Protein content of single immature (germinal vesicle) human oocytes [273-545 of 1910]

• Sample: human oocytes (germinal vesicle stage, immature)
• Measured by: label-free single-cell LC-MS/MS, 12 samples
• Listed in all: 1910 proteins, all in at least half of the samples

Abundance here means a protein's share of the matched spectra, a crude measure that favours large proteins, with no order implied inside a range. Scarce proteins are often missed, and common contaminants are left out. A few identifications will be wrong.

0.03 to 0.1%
• AARS1 Alanine--tRNA ligase, cytoplasmic
• ABHD12 Lysophosphatidylserine lipase ABHD12
• ACAA2 3-ketoacyl-CoA thiolase, mitochondrial
• ACAD11 Acyl-CoA dehydrogenase family member 11
• ACAD9 Complex I assembly factor ACAD9, mitochondrial
• ACADS Short-chain specific acyl-CoA dehydrogenase, mitochondrial
• ACOT7 Cytosolic acyl coenzyme A thioester hydrolase
• ACSL3 Fatty acid CoA ligase Acsl3
• ACTR1B Beta-centractin
• ACTR3 Actin-related protein 3
• ADSL Adenylosuccinate lyase
• AK2 Adenylate kinase 2, mitochondrial
• AK4 Adenylate kinase 4, mitochondrial
• AKAP1 A-kinase anchor protein 1, mitochondrial
• AKR1A1 Aldo-keto reductase family 1 member A1
• AKR1B10 Aldo-keto reductase family 1 member B10
• AKR7A2 Aflatoxin B1 aldehyde reductase member 2
• ALDH4A1 Delta-1-pyrroline-5-carboxylate dehydrogenase, mitochondrial
• ALDH6A1 Methylmalonate-semialdehyde/malonate-semialdehyde dehydrogenase [acylating], mitochondrial
• ANXA5 Annexin A5
• AP1G1 AP-1 complex subunit gamma-1
• AP3B1 AP-3 complex subunit beta-1
• APMAP Adipocyte plasma membrane-associated protein
• ARHGAP1 Rho GTPase-activating protein 1
• ARHGDIA Rho GDP-dissociation inhibitor 1
• ARL2 ADP-ribosylation factor-like protein 2
• ARPC1B Actin-related protein 2/3 complex subunit 1B
• ARPC2 Actin-related protein 2/3 complex subunit 2
• ASPSCR1 Tether containing UBX domain for GLUT4
• ATL3 Atlastin-3
• ATP2B1 Plasma membrane calcium-transporting ATPase 1
• ATP5PB ATP synthase peripheral stalk subunit b, mitochondrial
• ATP5PD ATP synthase peripheral stalk subunit d, mitochondrial
• ATP5PO ATP synthase peripheral stalk subunit OSCP, mitochondrial
• ATP6V1A V-type proton ATPase catalytic subunit A
• ATP6V1B2 V-type proton ATPase subunit B, brain isoform
• AURKA Aurora kinase A
• AZGP1 Zinc-alpha-2-glycoprotein
• BCAT2 Branched-chain-amino-acid aminotransferase, mitochondrial
• BMP15 Bone morphogenetic protein 15
• CAPZA2 F-actin-capping protein subunit alpha-2
• CAPZB F-actin-capping protein subunit beta
• CEP250 Centrosome-associated protein CEP250
• CLIC4 Chloride intracellular channel protein 4
• COCH Cochlin
• COPG1 Coatomer subunit gamma-1
• COPS2 COP9 signalosome complex subunit 2
• COPS6 COP9 signalosome complex subunit 6
• CPEB1 Cytoplasmic polyadenylation element-binding protein 1
• CPOX Oxygen-dependent coproporphyrinogen-III oxidase, mitochondrial
• CS Citrate synthase, mitochondrial
• CSRP1 Cysteine and glycine-rich protein 1
• CTSB Cathepsin B
• CTSD Cathepsin D
• CUL1 Cullin-1
• CYB5R3 NADH-cytochrome b5 reductase 3
• DARS1 Aspartate--tRNA ligase, cytoplasmic
• DCTN1 Dynactin subunit 1
• DCXR L-xylulose reductase
• DDOST Dolichyl-diphosphooligosaccharide--protein glycosyltransferase 48 kDa subunit
• DIAPH1 Protein diaphanous homolog 1
• DLAT Dihydrolipoyllysine-residue acetyltransferase component of pyruvate dehydrogenase complex, mitochondrial
• DNAJA1 DnaJ homolog subfamily A member 1
• DNAJB11 DnaJ homolog subfamily B member 11
• DNAJC3 DnaJ homolog subfamily C member 3
• DNAJC9 DnaJ homolog subfamily C member 9
• DPYSL2 Dihydropyrimidinase-related protein 2
• DSTN Destrin
• DUT Deoxyuridine 5'-triphosphate nucleotidohydrolase, mitochondrial
• DYNC1LI1 Cytoplasmic dynein 1 light intermediate chain 1
• ECH1 Delta(3,5)-Delta(2,4)-dienoyl-CoA isomerase, mitochondrial
• ECI2 Enoyl-CoA delta isomerase 2
• EEF1D Elongation factor 1-delta
• EFL1 Elongation factor-like GTPase 1
• EIF4E1B Eukaryotic translation initiation factor 4E type 1B
• EIF4ENIF1 Eukaryotic translation initiation factor 4E transporter
• EIF4G2 Eukaryotic translation initiation factor 4 gamma 2
• EML4 Echinoderm microtubule-associated protein-like 4
• EPB41L2 Band 4.1-like protein 2
• ERMP1 Endoplasmic reticulum metallopeptidase 1
• ERP29 Endoplasmic reticulum resident protein 29
• ERP44 Endoplasmic reticulum resident protein 44
• FABP5 Fatty acid-binding protein 5
• FAHD2A Oxaloacetate tautomerase FAHD2A, mitochondrial
• FAM114A2 Protein FAM114A2
• FARSB Phenylalanine--tRNA ligase beta subunit
• FCSK L-fucose kinase
• FECH Ferrochelatase, mitochondrial
• FXR1 RNA-binding protein FXR1
• GARS1 Glycine--tRNA ligase
• GATD3 Glutamine amidotransferase-like class 1 domain-containing protein 3, mitochondrial
• GBE1 1,4-alpha-glucan-branching enzyme
• GCAT 2-amino-3-ketobutyrate coenzyme A ligase, mitochondrial
• GDI1 Rab GDP dissociation inhibitor alpha
• GFM1 Elongation factor G, mitochondrial
• GFUS GDP-L-fucose synthase
• GNS N-acetylglucosamine-6-sulfatase
• GPS1 COP9 signalosome complex subunit 1
• GPT2 Alanine aminotransferase 2
• GPX1 Glutathione peroxidase 1
• GSR Glutathione reductase, mitochondrial
• GSTK1 Glutathione S-transferase kappa 1
• GSTP1 Glutathione S-transferase P
• GTPBP10 GTP-binding protein 10
• HADH Hydroxyacyl-coenzyme A dehydrogenase, mitochondrial
• HADHA Trifunctional enzyme subunit alpha, mitochondrial
• HADHB Trifunctional enzyme subunit beta, mitochondrial
• HIBCH 3-hydroxyisobutyryl-CoA hydrolase, mitochondrial
• HMOX2 Heme oxygenase 2
• HNRNPA2B1 Heterogeneous nuclear ribonucleoproteins A2/B1
• HPRT1 Hypoxanthine-guanine phosphoribosyltransferase
• HSD17B10 3-hydroxyacyl-CoA dehydrogenase type-2
• HSDL1 Inactive hydroxysteroid dehydrogenase-like protein 1
• HSPH1 Heat shock protein 105 kDa
• HUWE1 E3 ubiquitin-protein ligase HUWE1
• IDH2 Isocitrate dehydrogenase [NADP], mitochondrial
• IDH3G Isocitrate dehydrogenase [NAD] subunit gamma, mitochondrial
• IGFBP2 Insulin-like growth factor-binding protein 2
• IMPA1 Inositol monophosphatase 1
• IMPDH2 Inosine-5'-monophosphate dehydrogenase 2
• IPO5 Importin-5
• KDM1B Lysine-specific histone demethylase 2
• KIF5B Kinesin-1 heavy chain
• KTN1 Kinectin
• LANCL1 Glutathione S-transferase LANCL1
• LAP3 Cytosol aminopeptidase
• LCMT1 Leucine carboxyl methyltransferase 1
• LMAN2 Vesicular integral-membrane protein VIP36
• LONP1 Lon protease homolog, mitochondrial
• LRRC59 Leucine-rich repeat-containing protein 59
• MAP7D2 MAP7 domain-containing protein 2
• MAPK1 Mitogen-activated protein kinase 1
• MAPRE1 Microtubule-associated protein RP/EB family member 1
• MLYCD Malonyl-CoA decarboxylase, mitochondrial
• MMUT Methylmalonyl-CoA mutase, mitochondrial
• MRPL22 Large ribosomal subunit protein uL22m
• MYH10 Myosin-10
• MYO5A Unconventional myosin-Va
• NADK2 NAD kinase 2, mitochondrial
• NAP1L4 Nucleosome assembly protein 1-like 4
• NAPA Alpha-soluble NSF attachment protein
• NDUFS1 NADH-ubiquinone oxidoreductase 75 kDa subunit, mitochondrial
• NDUFS3 NADH dehydrogenase [ubiquinone] iron-sulfur protein 3, mitochondrial
• NHERF1 Na(+)/H(+) exchange regulatory cofactor NHE-RF1
• NLN Neurolysin, mitochondrial
• NME2 Nucleoside diphosphate kinase B
• NOMO2 BOS complex subunit NOMO2
• NSFL1C NSFL1 cofactor p47
• NUDC Nuclear migration protein nudC
• ORM1 Alpha-1-acid glycoprotein 1
• P0DOX5 Immunoglobulin gamma-1 heavy chain
• PABPC4 Polyadenylate-binding protein 4
• PAK2 Serine/threonine-protein kinase PAK 2
• PATL2 Protein PAT1 homolog 2
• PC Pyruvate carboxylase, mitochondrial
• PCBP1 Poly(rC)-binding protein 1
• PCNA Proliferating cell nuclear antigen
• PCYOX1 Prenylcysteine oxidase 1
• PDCL3 Phosducin-like protein 3
• PDPR Pyruvate dehydrogenase phosphatase regulatory subunit, mitochondrial
• PDXDC1 Pyridoxal-dependent decarboxylase domain-containing protein 1
• PEBP1 Phosphatidylethanolamine-binding protein 1
• PFKFB2 6-phosphofructo-2-kinase/fructose-2,6-bisphosphatase 2
• PGLYRP2 N-acetylmuramoyl-L-alanine amidase
• PGM1 Phosphoglucomutase-1
• PHB1 Prohibitin 1
• PIP4K2C Phosphatidylinositol 5-phosphate 4-kinase type-2 gamma
• PITHD1 PITH domain-containing protein 1
• PITPNA Phosphatidylinositol transfer protein alpha isoform
• PIWIL3 Piwi-like protein 3
• PLAA Phospholipase A-2-activating protein
• PLCG2 1-phosphatidylinositol 4,5-bisphosphate phosphodiesterase gamma-2
• PNLDC1 Poly(A)-specific ribonuclease PNLDC1
• PON2 Serum paraoxonase/arylesterase 2
• PPA1 Inorganic pyrophosphatase
• PPAT Amidophosphoribosyltransferase
• PPP2R1A Serine/threonine-protein phosphatase 2A 65 kDa regulatory subunit A alpha isoform
• PRDX3 Thioredoxin-dependent peroxide reductase, mitochondrial
• PRDX5 Peroxiredoxin-5, mitochondrial
• PRKAR2A cAMP-dependent protein kinase type II-alpha regulatory subunit
• PRPS1 Ribose-phosphate pyrophosphokinase 1
• PRXL2A Peroxiredoxin-like 2A
• PSMC3 26S proteasome regulatory subunit 6A
• PSMC4 26S proteasome regulatory subunit 6B
• PSMC5 26S proteasome regulatory subunit 8
• PSMC6 26S proteasome regulatory subunit 10B
• PSMD10 26S proteasome non-ATPase regulatory subunit 10
• PSMD12 26S proteasome non-ATPase regulatory subunit 12
• PSMD13 26S proteasome non-ATPase regulatory subunit 13
• PTPA Serine/threonine-protein phosphatase 2A activator
• PTPN1 Tyrosine-protein phosphatase non-receptor type 1
• RAB11B Ras-related protein Rab-11B
• RAB1A Ras-related protein Rab-1A
• RAB2A Ras-related protein Rab-2A
• RAB5B Ras-related protein Rab-5B
• RAB6B Ras-related protein Rab-6B
• RAB7A Ras-related protein Rab-7a
• RACK1 Small ribosomal subunit protein RACK1
• RALB Ras-related protein Ral-B
• RAN GTP-binding nuclear protein Ran
• REXO2 Oligoribonuclease, mitochondrial
• RHOA Transforming protein RhoA
• RNH1 Ribonuclease inhibitor
• RPL4 Large ribosomal subunit protein uL4
• RPLP0 Large ribosomal subunit protein uL10
• RPN2 Dolichyl-diphosphooligosaccharide--protein glycosyltransferase subunit 2
• RPS16 Small ribosomal subunit protein uS9
• RPS3 Small ribosomal subunit protein uS3
• RPS3A Small ribosomal subunit protein eS1
• RPS4X Small ribosomal subunit protein eS4, X isoform
• RPS9 Small ribosomal subunit protein uS4
• RPSA Small ribosomal subunit protein uS2
• RRBP1 Ribosome-binding protein 1
• RTCB RNA-splicing ligase RtcB homolog
• RUVBL1 RuvB-like 1
• RUVBL2 RuvB-like 2
• SAMM50 Sorting and assembly machinery component 50 homolog
• SARS1 Serine--tRNA ligase, cytoplasmic
• SCCPDH Saccharopine dehydrogenase-like oxidoreductase
• SCFD1 Sec1 family domain-containing protein 1
• SDHA Succinate dehydrogenase [ubiquinone] flavoprotein subunit, mitochondrial
• SEC24C Protein transport protein Sec24C
• SEC63 Translocation protein SEC63 homolog
• SEL1L Protein sel-1 homolog 1
• SEPTIN9 Septin-9
• SFXN1 Sideroflexin-1
• SH3GLB2 Endophilin-B2
• SHOC2 Leucine-rich repeat protein SHOC-2
• SLC25A1 Tricarboxylate transport protein, mitochondrial
• SNX30 Sorting nexin-30
• SNX4 Sorting nexin-4
• SOD1 Superoxide dismutase [Cu-Zn]
• SOD2 Superoxide dismutase [Mn], mitochondrial
• SPR Sepiapterin reductase
• SRI Sorcin
• SRM Spermidine synthase
• SRPRB Signal recognition particle receptor subunit beta
• STK31 Serine/threonine-protein kinase 31
• STOML2 Stomatin-like protein 2, mitochondrial
• SUCLA2 Succinate--CoA ligase [ADP-forming] subunit beta, mitochondrial
• SUPV3L1 ATP-dependent RNA helicase SUPV3L1, mitochondrial
• TAGLN2 Transgelin-2
• TECR Very-long-chain enoyl-CoA reductase
• TIMM44 Mitochondrial import inner membrane translocase subunit TIM44
• TKT Transketolase
• TLE7 Transducin-like enhancer protein 7
• TM9SF2 Transmembrane 9 superfamily member 2
• TMSB4X Thymosin beta-4
• TPM3 Tropomyosin alpha-3 chain
• TPT1 Translationally-controlled tumor protein
• TSFM Elongation factor Ts, mitochondrial
• TSN Translin
• TXNDC17 Thioredoxin domain-containing protein 17
• UBE2O (E3-independent) E2 ubiquitin-conjugating enzyme
• UCHL3 Ubiquitin carboxyl-terminal hydrolase isozyme L3
• UGDH UDP-glucose 6-dehydrogenase
• UMPS Uridine 5'-monophosphate synthase
• UQCRC1 Cytochrome b-c1 complex subunit 1, mitochondrial
• USO1 General vesicular transport factor p115
• USP14 Ubiquitin carboxyl-terminal hydrolase 14
• VAPB Vesicle-associated membrane protein-associated protein B/C
• VAT1 Synaptic vesicle membrane protein VAT-1 homolog
• VDAC2 Non-selective voltage-gated ion channel VDAC2
• VDAC3 Non-selective voltage-gated ion channel VDAC3
• WARS1 Tryptophan--tRNA ligase, cytoplasmic
• XPO1 Exportin-1
• YARS2 Tyrosine--tRNA ligase, mitochondrial
• YWHAH 14-3-3 protein eta
• YWHAZ 14-3-3 protein zeta/delta
• ZAR1 Zygote arrest protein 1
• ZAR1L Protein ZAR1-like
• ZP3 Zona pellucida sperm-binding protein 3
• ZP4 Zona pellucida sperm-binding protein 4